== Sphingomyelin changes in human MCF-7 breast cancer cells after 14 days of giredestrant ==

Human MCF-7 breast cancer cells were treated for 14 days with 0.6 nM giredestrant, an oral selective estrogen receptor degrader, or with DMSO vehicle. Twelve sphingomyelin species were quantified by targeted mass spectrometry. Sphingomyelins with very long acyl chains are built on ceramides made mainly by ceramide synthase 2.

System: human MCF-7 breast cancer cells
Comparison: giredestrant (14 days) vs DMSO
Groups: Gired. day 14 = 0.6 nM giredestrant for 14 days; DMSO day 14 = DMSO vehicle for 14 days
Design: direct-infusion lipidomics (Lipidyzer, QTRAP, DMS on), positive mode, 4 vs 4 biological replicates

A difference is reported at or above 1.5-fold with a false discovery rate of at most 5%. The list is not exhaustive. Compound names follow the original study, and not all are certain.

Of 12 compounds compared, 3 were higher and none lower in “Gired. day 14” than in “DMSO day 14”.

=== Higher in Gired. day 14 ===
compound	fold_change	same_direction_in
SM 18:1;O2/26:0	4.1-fold	4/4
SM 18:1;O2/24:0	2.9-fold	4/4
SM 18:1;O2/22:0	1.9-fold	4/4

Three saturated very-long-chain sphingomyelins increase, and the size of the increase follows chain length: SM 26:0 most, then SM 24:0, then SM 22:0.